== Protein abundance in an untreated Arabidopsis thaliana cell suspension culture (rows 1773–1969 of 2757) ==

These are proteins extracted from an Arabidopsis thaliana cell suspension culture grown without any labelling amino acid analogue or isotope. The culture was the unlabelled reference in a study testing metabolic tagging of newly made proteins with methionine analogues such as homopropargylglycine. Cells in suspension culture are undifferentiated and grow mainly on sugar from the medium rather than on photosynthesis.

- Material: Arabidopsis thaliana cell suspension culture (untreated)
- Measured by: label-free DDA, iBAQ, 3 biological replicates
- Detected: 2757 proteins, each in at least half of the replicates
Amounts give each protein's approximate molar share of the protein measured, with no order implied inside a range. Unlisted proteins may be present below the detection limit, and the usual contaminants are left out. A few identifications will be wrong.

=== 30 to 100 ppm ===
gene,description
ACS,"Acetyl-coenzyme A synthetase, chloroplastic/glyoxysomal"
AGAL3,Alpha-galactosidase 3
AIG2LB,AIG2-like protein B
AIM1,Peroxisomal fatty acid beta-oxidation multifunctional protein AIM1
At1g26460,"Pentatricopeptide repeat-containing protein At1g26460, mitochondrial"
At1g42440,FUNCTIONS IN: molecular_function unknown
AT1G56440,Tetratricopeptide repeat (TPR)-like superfamily protein
At1g60770,Large ribosomal subunit protein mL101 (rPPR4)
At1g62730,Terpenoid synthases superfamily protein
At1g79010/At1g16700,"NADH dehydrogenase [ubiquinone] iron-sulfur protein 8-A, mitochondrial"
At2g19790,AP-4 complex subunit sigma
At2g20060,Ribosomal protein L4/L1 family
At2g21530,SMAD/FHA domain-containing protein
AT3G04830,Protein prenylyltransferase superfamily protein
At3g18940,clast3-related
At3g21540,transducin family protein / WD-40 repeat family protein
AT3G47630,FUNCTIONS IN: molecular_function unknown
At3g59020,Importin beta-like SAD2 homolog
At4g14342/At3g23325,Uncharacterized protein At4g14342
At4g29120,"Probable 3-hydroxyisobutyrate dehydrogenase-like 1, mitochondrial"
AT5G05210,Surfeit locus protein 6
At5g14600,S-adenosyl-L-methionine-dependent methyltransferases superfamily protein
AT5G37130,Protein prenylyltransferase superfamily protein
AXR1,NEDD8-activating enzyme E1 regulatory subunit AXR1
BOU,Mitochondrial carnitine/acylcarnitine carrier-like protein
BSK5/BSK8/BSK7/…,Serine/threonine-protein kinase BSK5
CAD1,Probable cinnamyl alcohol dehydrogenase 1
CAS,"Calcium sensing receptor, chloroplastic"
CBSCBS2,SNF1-related protein kinase regulatory subunit gamma-1-like
CFBP1,"Fructose-1,6-bisphosphatase 1, chloroplastic"
CHLP,"Geranylgeranyl diphosphate reductase, chloroplastic"
CP12-1,"Calvin cycle protein CP12-1, chloroplastic"
CRWN1,Protein CROWDED NUCLEI 1
DABB1,Stress-response A/B barrel domain-containing protein DABB1
GAUT8,Galacturonosyltransferase 8
GLCAK1/GLCAK2,Glucuronokinase 1
GYRA,"DNA gyrase subunit A, chloroplastic/mitochondrial"
IBR3,Probable acyl-CoA dehydrogenase IBR3
IQD29,Protein IQ-DOMAIN 29
KEG,E3 ubiquitin-protein ligase KEG
KING1,SNF1-related protein kinase regulatory subunit gamma-1
NIA2,Nitrate reductase [NADH] 2
NIC1,Nicotinamidase 1
NUA,Nuclear-pore anchor
NUCL2,Nucleolin 2
NUDT19,"Nudix hydrolase 19, chloroplastic"
NUP93A,Nuclear pore complex protein NUP93A
P2,NADP-dependent alkenal double bond reductase P2
PCAP1,Plasma membrane-associated cation-binding protein 1
PCMP-H66,"Pentatricopeptide repeat-containing protein At2g15690, mitochondrial"
PP2AA1,Serine/threonine-protein phosphatase 2A 65 kDa regulatory subunit A alpha isoform
PSBP1,"Oxygen-evolving enhancer protein 2-1, chloroplastic"
PVA11,Vesicle-associated protein 1-1
PWP2,Periodic tryptophan protein 2
RACK1B,Small ribosomal subunit protein RACK1y
RPL10AC,Large ribosomal subunit protein uL1x
rpl14,Large ribosomal subunit protein uL14c
SDH,Sorbitol dehydrogenase
SEC10a,Exocyst complex component SEC10a
SEC24A,Protein transport protein SEC24 A
SMU1,Suppressor of mec-8 and unc-52 protein homolog 1
SRP-54C,Signal recognition particle subunit SRP54 3
STP13,Sugar transport protein 13
SYNC3,"Asparagine--tRNA ligase, cytoplasmic 3"
TIC32,"Short-chain dehydrogenase TIC 32, chloroplastic"
TMN1,Transmembrane 9 superfamily member 1
TOC159,"Translocase of chloroplast 159, chloroplastic"
UGGT,UDP-glucose:glycoprotein glucosyltransferase
UGT88A1,UDP-glycosyltransferase 88A1
VDAC4,Mitochondrial outer membrane protein porin 4
VIP2,Protein PAF1 homolog
VPS53,Vacuolar protein sorting-associated protein 53 A

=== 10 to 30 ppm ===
gene_or_accession,description
AAO2,Indole-3-acetaldehyde oxidase
ABCG36,ABC transporter G family member 36
ACX3.2,"Putative acyl-coenzyme A oxidase 3.2, peroxisomal"
ACX4,"Acyl-coenzyme A oxidase 4, peroxisomal"
ADT4/ADT5,"Arogenate dehydratase 4, chloroplastic"
AGD9,Probable ADP-ribosylation factor GTPase-activating protein AGD9
AGO4,Protein argonaute 4
AHA3,"ATPase 3, plasma membrane-type"
ARL8A,ADP-ribosylation factor-like protein 8a
At1g06550,3-hydroxyisobutyryl-CoA hydrolase-like protein 5
At1g06900,Nardilysin-like
At1g08110,Lactoylglutathione lyase
AT1G14620,decoy
At1g21440,Phosphoenolpyruvate carboxylase family protein
AT1G23440,"Peptidase C15, pyroglutamyl peptidase I-like"
At1g35220,unknown protein
AT1G65270,unknown protein
AT1G70190,"Ribosomal protein L7/L12, oligomerisation"
AT2G02570,nucleic acid binding
AT2G03640,Nuclear transport factor 2 (NTF2) family protein with RNA binding (RRM-RBD-RNP motifs) domain
At2g26680,Expressed protein
AT2G29540.1,RNApolymerase 14 kDa subunit
AT2G34040,Apoptosis inhibitory protein 5 (API5)
At2g35790,unknown protein
At2g41040,"Uncharacterized methyltransferase At2g41040, chloroplastic"
AT3G07300,NagB/RpiA/CoA transferase-like superfamily protein
AT3G07720.1,Galactose oxidase/kelch repeat superfamily protein
AT3G11950.2,TRAF-like superfamily protein
AT3G12480.1,"nuclear factor Y, subunit C11"
At3g15980,Coatomer subunit beta'-3
AT3G17365,S-adenosyl-L-methionine-dependent methyltransferases superfamily protein
At3g17940,Galactose mutarotase-like superfamily protein
AT3G18240,"Ribosomal protein S24/S35, mitochondrial"
At3g23300,Probable methyltransferase PMT1
At3g55605,Mitochondrial glycoprotein family protein
AT3G57000.1,nucleolar essential protein-related
At3g57050,"Cystathionine beta-lyase, chloroplastic"
At3g58470,nucleic acid binding
At4g01400,"Pentatricopeptide repeat-containing protein At4g01400, mitochondrial"
At4g10050,esterase/lipase/thioesterase family protein
AT4G16060.1,unknown protein
At4g16800,"Probable enoyl-CoA hydratase 2, mitochondrial"
At4g17830,Acetylornithine deacetylase
AT4G28480,DNAJ heat shock family protein
AT5G16260.1,RNA binding (RRM/RBD/RNP motifs) family protein
At5g17060,ADP-ribosylation factor B1B
AT5G17530,phosphoglucosamine mutase family protein
AT5G18230,transcription regulator NOT2/NOT3/NOT5 family protein
At5g20600,FUNCTIONS IN: molecular_function unknown
At5g27450,Mevalonate kinase
AT5G36790.3,Haloacid dehalogenase-like hydrolase (HAD) superfamily protein
At5g44450,Alpha N-terminal protein methyltransferase 1
At5g49555,FAD/NAD(P)-binding oxidoreductase family protein
AT5G64420.1,DNA polymerase V family
At5g66090,unknown protein
AT5G66530,Galactose mutarotase-like superfamily protein
BCAT6,Branched-chain-amino-acid aminotransferase 6
CALS10,Callose synthase 10
CARA,"Carbamoyl phosphate synthase small chain, chloroplastic"
CBSCBSPB3,CBS domain-containing protein CBSCBSPB3
CCD1,"Carotenoid 9,10(9',10')-cleavage dioxygenase 1"
CIP1,COP1-interactive protein 1
CLPT2,"ATP-dependent Clp protease ATP-binding subunit CLPT2, chloroplastic"
CM1,"Chorismate mutase 1, chloroplastic"
CML12,Calmodulin-like protein 12
COAD,Phosphopantetheine adenylyltransferase
CPK1,Calcium-dependent protein kinase 1
CRD1,"Magnesium-protoporphyrin IX monomethyl ester [oxidative] cyclase, chloroplastic"
CSN2,COP9 signalosome complex subunit 2
CSN6B,COP9 signalosome complex subunit 6b
CSP4,Cold shock domain-containing protein 4
CYP38,"Peptidyl-prolyl cis-trans isomerase CYP38, chloroplastic"
DDB1B,DNA damage-binding protein 1b
ECR,Very-long-chain enoyl-CoA reductase
ETL1,Protein CHROMATIN REMODELING 19
FOLD4,"Bifunctional protein FolD 4, chloroplastic"
FPS1,"Farnesyl pyrophosphate synthase 1, mitochondrial"
GAMMA-ADR,AP-1 complex subunit gamma-1
GAPCP2,"Glyceraldehyde-3-phosphate dehydrogenase GAPCP2, chloroplastic"
GRP23,Pentatricopeptide repeat-containing protein At1g10270
HISN1A,"ATP phosphoribosyltransferase 1, chloroplastic"
HPR,"Glycerate dehydrogenase HPR, peroxisomal"
ILR1,IAA-amino acid hydrolase ILR1
IMPA4,Importin subunit alpha-4
IWS1,Protein IWS1 homolog 1
JMJ30,Lysine-specific demethylase JMJ30
LACS6,"Long chain acyl-CoA synthetase 6, peroxisomal"
LFNR1,"Ferredoxin--NADP reductase, leaf isozyme 1, chloroplastic"
LTP1,Non-specific lipid-transfer protein 1
MCM3,DNA replication licensing factor MCM3
MPPalpha2,"Probable mitochondrial-processing peptidase subunit alpha-2, chloroplastic/mitochondrial"
MRF2,MA3 DOMAIN-CONTAINING TRANSLATION REGULATORY FACTOR 2
MSBP2,Membrane steroid-binding protein 2
MTV1,Protein MODIFIED TRANSPORT TO THE VACUOLE 1
OST1B,Dolichyl-diphosphooligosaccharide--protein glycosyltransferase subunit 1B
PAP26,Bifunctional purple acid phosphatase 26
PGD1,"6-phosphogluconate dehydrogenase, decarboxylating 1, chloroplastic"
PGL3,"6-phosphogluconolactonase 3, chloroplastic"
PPOX1,"Protoporphyrinogen oxidase 1, chloroplastic"
PRMT10,Protein arginine N-methyltransferase PRMT10
PRS1,"Ribose-phosphate pyrophosphokinase 1, chloroplastic"
PSBQ1,"Oxygen-evolving enhancer protein 3-1, chloroplastic"
PUX10,Plant UBX domain-containing protein 10
PYRD,"Dihydroorotate dehydrogenase (quinone), mitochondrial"
RBP47B',Polyadenylate-binding protein RBP47B'
RNU1,U1 small nuclear ribonucleoprotein 70 kDa
RPL1,Large ribosomal subunit protein uL1c
rpl2-A,Large ribosomal subunit protein uL2cz/uL2cy
RPL7D,Large ribosomal subunit protein uL30w
RPS11B,Small ribosomal subunit protein uS17y
RPT4B,26S proteasome regulatory subunit S10B homolog B
RRP4,Exosome complex component RRP4 homolog
RS2Z32,Serine/arginine-rich splicing factor RS2Z32
S-ACP-DES5,"Stearoyl-[acyl-carrier-protein] 9-desaturase 5, chloroplastic"
SAC7,Phosphoinositide phosphatase SAC7
SAM1,S-adenosylmethionine synthase 1
SBE2.1,"1,4-alpha-glucan-branching enzyme 2-1, chloroplastic/amyloplastic"
SCAMP3/SCAMP5,Secretory carrier-associated membrane protein 3
STT3A,Dolichyl-diphosphooligosaccharide--protein glycosyltransferase subunit STT3A
SYNO,"Asparagine--tRNA ligase, chloroplastic/mitochondrial"
TAT,Tyrosine aminotransferase
TRPA1,Tryptophan synthase alpha chain
VLN2,Villin-2
XYLA,Xylose isomerase
YCF54,"Protein YCF54, chloroplastic"